Danio rerio RNA 3'-terminal phosphate cyclase-like protein (rcl1)

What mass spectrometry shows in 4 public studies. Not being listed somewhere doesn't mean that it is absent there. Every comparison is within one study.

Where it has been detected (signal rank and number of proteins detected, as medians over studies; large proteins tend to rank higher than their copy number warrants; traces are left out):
• embryo [#3600 of 7700 (1 study)]
• PAC2 cells [#3600 of 6400 (1 study)]
• larval trunk [#3800 of 6800 (1 study)]
• liver [#3600 of 5200 (1 study)]